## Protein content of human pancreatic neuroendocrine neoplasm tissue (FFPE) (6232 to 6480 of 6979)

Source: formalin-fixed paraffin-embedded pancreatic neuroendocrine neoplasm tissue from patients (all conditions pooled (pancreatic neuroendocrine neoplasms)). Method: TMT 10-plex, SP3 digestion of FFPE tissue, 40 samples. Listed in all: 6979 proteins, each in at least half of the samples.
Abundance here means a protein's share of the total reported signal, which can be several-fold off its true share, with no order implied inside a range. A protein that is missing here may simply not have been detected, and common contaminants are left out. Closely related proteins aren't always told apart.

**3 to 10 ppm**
- ACSL6 – Long-chain-fatty-acid--CoA ligase 6
- AFP – Alpha-fetoprotein
- AGR3 – Anterior gradient protein 3
- AIF1L – Allograft inflammatory factor 1-like
- ANKIB1 – Ankyrin repeat and IBR domain-containing protein 1
- ANKRD44 – Serine/threonine-protein phosphatase 6 regulatory ankyrin repeat subunit B
- APBB1 – Amyloid beta precursor protein binding family B member 1
- APOBEC2 – C->U-editing enzyme APOBEC-2
- APOC2 – Apolipoprotein C-II
- APTX – Aprataxin
- ARHGAP29 – Rho GTPase-activating protein 29
- ARHGAP45 – Rho GTPase-activating protein 45
- ARHGAP6 – Rho GTPase-activating protein 6
- ASGR1 – Asialoglycoprotein receptor 1
- ATAD2 – ATPase family AAA domain-containing protein 2
- ATP9B – Probable phospholipid-transporting ATPase IIB
- B9D1 – B9 domain-containing protein 1
- BBLN – Bublin coiled-coil protein
- BRAP – BRCA1-associated protein
- BRD1 – Bromodomain-containing protein 1
- C19orf47 – Uncharacterized protein C19orf47
- C2orf72 – Uncharacterized protein C2orf72
- CACNA1C – Voltage-dependent L-type calcium channel subunit alpha-1C
- CADPS2 – Calcium-dependent secretion activator 2
- CALCOCO1 – Calcium-binding and coiled-coil domain-containing protein 1
- CAMKK1 – Calcium/calmodulin-dependent protein kinase kinase 1
- CBS – Cystathionine beta-synthase
- CCDC149 – Coiled-coil domain-containing protein 149
- CCDC59 – Thyroid transcription factor 1-associated protein 26
- CCDC8 – Coiled-coil domain-containing protein 8
- CDK7 – Cyclin-dependent kinase 7
- CELF6 – CUGBP Elav-like family member 6
- CELSR3 – Cadherin EGF LAG seven-pass G-type receptor 3
- CENPF – Centromere protein F
- CFHR2 – Complement factor H-related protein 2
- CFP – Properdin
- CHAF1A – Chromatin assembly factor 1 subunit A
- CHKA – Choline kinase alpha
- CHKB – Choline/ethanolamine kinase
- CHMP4C – Charged multivesicular body protein 4c
- CLEC14A – C-type lectin domain family 14 member A
- CLN6 – Ceroid-lipofuscinosis neuronal protein 6
- COL11A2 – Collagen alpha-2(XI) chain
- COL4A3 – Collagen alpha-3(IV) chain
- COQ10A – Coenzyme Q-binding protein COQ10 homolog A, mitochondrial
- CRISP3 – Cysteine-rich secretory protein 3
- CRTC2 – CREB-regulated transcription coactivator 2
- CRYGD – Gamma-crystallin D
- CTDSPL2 – CTD small phosphatase-like protein 2
- CUX2 – Homeobox protein cut-like 2
- CYB5R4 – Cytochrome b5 reductase 4
- CYHR1 – Cysteine and histidine-rich protein 1
- DCHS2 – Protocadherin-23
- DDX59 – Probable ATP-dependent RNA helicase DDX59
- DGAT1 – Diacylglycerol O-acyltransferase 1
- DHX8 – ATP-dependent RNA helicase DHX8
- DNMT3A – DNA (cytosine-5)-methyltransferase 3A
- DOCK2 – Dedicator of cytokinesis protein 2
- DOCK5 – Dedicator of cytokinesis protein 5
- DPP8 – Dipeptidyl peptidase 8
- DSN1 – Kinetochore-associated protein DSN1 homolog
- EDEM2 – ER degradation-enhancing alpha-mannosidase-like protein 2
- EEF2K – Eukaryotic elongation factor 2 kinase
- EFHD1 – EF-hand domain-containing protein D1
- EMB – Embigin
- EMSY – BRCA2-interacting transcriptional repressor EMSY
- EPHA2 – Ephrin type-A receptor 2
- ESS2 – Splicing factor ESS-2 homolog
- EVPL – Envoplakin
- FADS2 – Acyl-CoA 6-desaturase
- FAM241A – Uncharacterized protein FAM241A
- FAM83H – Protein FAM83H
- FBRSL1 – Fibrosin-1-like protein
- FBXL15 – F-box/LRR-repeat protein 15
- FLCN – Folliculin
- FSAF1 – 40S small subunit processome assembly factor 1
- GCSH – Glycine cleavage system H protein, mitochondrial
- GNB5 – Guanine nucleotide-binding protein subunit beta-5
- GNPAT – Dihydroxyacetone phosphate acyltransferase
- GNPTG – N-acetylglucosamine-1-phosphotransferase subunit gamma
- GPN1 – GPN-loop GTPase 1
- GSTA4 – Glutathione S-transferase A4
- HDAC3 – Histone deacetylase 3
- HEATR6 – HEAT repeat-containing protein 6
- HIRA – Protein HIRA
- HYCC1 – Hyccin
- IFITM3 – Interferon-induced transmembrane protein 3
- IFT70A – Intraflagellar transport protein 70A
- IGKV1D-12 – Immunoglobulin kappa variable 1D-12
- IMUP – Immortalization up-regulated protein
- INTS11 – Integrator complex subunit 11
- INTS14 – Integrator complex subunit 14
- IRS1 – Insulin receptor substrate 1
- JMJD6 – Bifunctional arginine demethylase and lysyl-hydroxylase JMJD6
- KIF2C – Kinesin-like protein KIF2C
- LPIN1 – Phosphatidate phosphatase LPIN1
- LPXN – Leupaxin
- LRCH2 – Leucine-rich repeat and calponin homology domain-containing protein 2
- LRCH3 – DISP complex protein LRCH3
- LRRC14 – Leucine-rich repeat-containing protein 14
- LYSMD1 – LysM and putative peptidoglycan-binding domain-containing protein 1
- MAP2K7 – Dual specificity mitogen-activated protein kinase kinase 7
- MAP4K2 – Mitogen-activated protein kinase kinase kinase kinase 2
- MAPK12 – Mitogen-activated protein kinase 12
- MB21D2 – Nucleotidyltransferase MB21D2
- MBTPS1 – Membrane-bound transcription factor site-1 protease
- MCM8 – DNA helicase MCM8
- MCRIP2 – MAPK regulated corepressor interacting protein 2
- MGAT5 – Alpha-1,6-mannosylglycoprotein 6-beta-N-acetylglucosaminyltransferase A
- MGME1 – Mitochondrial genome maintenance exonuclease 1
- MICOS13 – MICOS complex subunit MIC13
- MNAT1 – CDK-activating kinase assembly factor MAT1
- MOCS1 – Molybdenum cofactor biosynthesis protein 1
- MPHOSPH6 – M-phase phosphoprotein 6
- MRPL32 – Large ribosomal subunit protein bL32m
- MSTO1 – Protein misato homolog 1
- MTCL1 – Microtubule cross-linking factor 1
- MVB12B – Multivesicular body subunit 12B
- MYO15A – Unconventional myosin-XV
- MYO7B – Unconventional myosin-VIIb
- MYOM3 – Myomesin-3
- NCAPG – Condensin complex subunit 3
- NCF4 – Neutrophil cytosol factor 4
- NCOA3 – Nuclear receptor coactivator 3
- NDRG4 – Protein NDRG4
- NKX2-2 – Homeobox protein Nkx-2.2
- NOP10 – H/ACA ribonucleoprotein complex subunit 3
- NOSTRIN – Nostrin
- NSD3 – Histone-lysine N-methyltransferase NSD3
- NUDT6 – Nucleoside diphosphate-linked moiety X motif 6
- ORC3 – Origin recognition complex subunit 3
- OSCP1 – Protein OSCP1
- PABIR2 – PABIR family member 2
- PACSIN1 – Protein kinase C and casein kinase substrate in neurons protein 1
- PAGR1 – PAXIP1-associated glutamate-rich protein 1
- PARG – Poly(ADP-ribose) glycohydrolase
- PARL – Presenilin-associated rhomboid-like protein, mitochondrial
- PCBP3 – Poly(rC)-binding protein 3
- PDCL – Phosducin-like protein
- PDE1C – Dual specificity calcium/calmodulin-dependent 3',5'-cyclic nucleotide phosphodiesterase 1C
- PEAK1 – Inactive tyrosine-protein kinase PEAK1
- PEX6 – Peroxisomal ATPase PEX6
- PHACTR2 – Phosphatase and actin regulator 2
- PHACTR4 – Phosphatase and actin regulator 4
- PIBF1 – Progesterone-induced-blocking factor 1
- PIGO – GPI ethanolamine phosphate transferase 3, catalytic subunit
- PKIB – cAMP-dependent protein kinase inhibitor beta
- PKIG – cAMP-dependent protein kinase inhibitor gamma
- PLXNB1 – Plexin-B1
- PMS2 – Mismatch repair endonuclease PMS2
- POLR1F – DNA-directed RNA polymerase I subunit RPA43
- PPIC – Peptidyl-prolyl cis-trans isomerase C
- PPM1E – Protein phosphatase 1E
- PPP1R14B – Protein phosphatase 1 regulatory subunit 14B
- PPP1R37 – Protein phosphatase 1 regulatory subunit 37
- PRG3 – Proteoglycan 3
- PRKCE – Protein kinase C epsilon type
- PRMT9 – Protein arginine N-methyltransferase 9
- PROX1 – Prospero homeobox protein 1
- PRRT3 – Proline-rich transmembrane protein 3
- PTEN – Phosphatidylinositol 3,4,5-trisphosphate 3-phosphatase and dual-specificity protein phosphatase PTEN
- PTOV1 – Prostate tumor-overexpressed gene 1 protein
- PYGO2 – Pygopus homolog 2
- RAB34 – Ras-related protein Rab-34
- RAB3IL1 – Guanine nucleotide exchange factor for Rab-3A
- RAB5IF – GEL complex subunit OPTI
- RABEPK – Rab9 effector protein with kelch motifs
- RASSF6 – Ras association domain-containing protein 6
- RBFA – Putative ribosome-binding factor A, mitochondrial
- REEP1 – Receptor expression-enhancing protein 1
- REEP2 – Receptor expression-enhancing protein 2
- REPIN1 – DNA-binding protein REPIN1
- REPS2 – RalBP1-associated Eps domain-containing protein 2
- RFK – Riboflavin kinase
- RICTOR – Rapamycin-insensitive companion of mTOR
- RNASE6 – Ribonuclease K6
- RNF145 – RING finger protein 145
- RPIA – Ribose-5-phosphate isomerase
- RREB1 – Ras-responsive element-binding protein 1
- RRP15 – RRP15-like protein
- RTKN – Rhotekin
- RYBP – RING1 and YY1-binding protein
- S100A2 – Protein S100-A2
- SCAI – Protein SCAI
- SCARF2 – Scavenger receptor class F member 2
- SELENOW – Selenoprotein W
- SERGEF – Secretion-regulating guanine nucleotide exchange factor
- SETX – Probable helicase senataxin
- SGSM2 – Small G protein signaling modulator 2
- SH3BP4 – SH3 domain-binding protein 4
- SIGMAR1 – Sigma non-opioid intracellular receptor 1
- SLC12A4 – Solute carrier family 12 member 4
- SLC26A6 – Solute carrier family 26 member 6
- SLC39A14 – Metal cation symporter ZIP14
- SLC4A7 – Sodium bicarbonate cotransporter 3
- SLX9 – Ribosome biogenesis protein SLX9 homolog
- SMC5 – Structural maintenance of chromosomes protein 5
- SMPD4 – Sphingomyelin phosphodiesterase 4
- SNX33 – Sorting nexin-33
- SP110 – Sp110 nuclear body protein
- SPC24 – Kinetochore protein Spc24
- SPG11 – Spatacsin
- SPTY2D1 – Protein SPT2 homolog
- STARD7 – StAR-related lipid transfer protein 7, mitochondrial
- STMN2 – Stathmin-2
- STX10 – Syntaxin-10
- STX17 – Syntaxin-17
- STXBP4 – Syntaxin-binding protein 4
- TADA3 – Transcriptional adapter 3
- TBC1D9 – TBC1 domain family member 9
- TBX3 – T-box transcription factor TBX3
- TC2N – Tandem C2 domains nuclear protein
- TECPR2 – Tectonin beta-propeller repeat-containing protein 2
- TFF1 – Trefoil factor 1
- THY1 – Thy-1 membrane glycoprotein
- TJP3 – Tight junction protein ZO-3
- TK2 – Thymidine kinase 2, mitochondrial
- TM7SF2 – Delta(14)-sterol reductase TM7SF2
- TMCO3 – Transmembrane and coiled-coil domain-containing protein 3
- TMEM259 – Membralin
- TMSB15A – Thymosin beta-15A
- TNIK – TRAF2 and NCK-interacting protein kinase
- TPK1 – Thiamine pyrophosphokinase 1
- TRAF3 – TNF receptor-associated factor 3
- TRIM27 – Zinc finger protein RFP
- TRIM46 – Tripartite motif-containing protein 46
- TSEN2 – tRNA-splicing endonuclease subunit Sen2
- TSEN34 – tRNA-splicing endonuclease subunit Sen34
- TTC33 – Tetratricopeptide repeat protein 33
- TULP3 – Tubby-related protein 3
- TUSC2 – Tumor suppressor candidate 2
- TXNDC15 – Thioredoxin domain-containing protein 15
- UCK2 – Uridine-cytidine kinase 2
- UGGT2 – UDP-glucose:glycoprotein glucosyltransferase 2
- USP32 – Ubiquitin carboxyl-terminal hydrolase 32
- USP34 – Ubiquitin carboxyl-terminal hydrolase 34
- UTP25 – U3 small nucleolar RNA-associated protein 25 homolog
- UTP3 – Something about silencing protein 10
- UXS1 – UDP-glucuronic acid decarboxylase 1
- VRK3 – Serine/threonine-protein kinase VRK3
- WDFY3 – WD repeat and FYVE domain-containing protein 3
- WDR41 – WD repeat-containing protein 41
- WNK3 – Serine/threonine-protein kinase WNK3
- WWC1 – Protein KIBRA
- ZBTB4 – Zinc finger and BTB domain-containing protein 4
- ZFAND5 – AN1-type zinc finger protein 5
- ZFYVE26 – Zinc finger FYVE domain-containing protein 26
- ZNF384 – Zinc finger protein 384
- ZNF593 – Zinc finger protein 593